## Large ribosomal subunit protein uL11 (rplK), Bacteroides thetaiotaomicron

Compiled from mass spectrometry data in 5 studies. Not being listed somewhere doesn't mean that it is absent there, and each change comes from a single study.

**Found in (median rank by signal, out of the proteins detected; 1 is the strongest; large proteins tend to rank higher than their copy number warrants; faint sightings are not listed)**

cultured cells (Bacteroides thetaiotaomicron with Agathobacter rectalis)  rank 8 of 2000 (1 study)
cultured cells  rank 58 of 1900 (4 studies, 6 to 440)

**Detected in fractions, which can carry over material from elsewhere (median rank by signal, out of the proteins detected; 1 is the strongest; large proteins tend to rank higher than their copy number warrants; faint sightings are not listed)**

cultured cells, membranes  rank 100 of 3200 (1 study)

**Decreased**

egg-white protein vs yeast protein as sole carbon source, in Bacteroides thetaiotaomicron VPI-5482 cultures in minimal medium: 1.8× (n=4)
rokA deletion in ppGpp0 background vs ppGpp0 alone, in whole cells of Bacteroides thetaiotaomicron VPI-5482: 1.7× (n=6)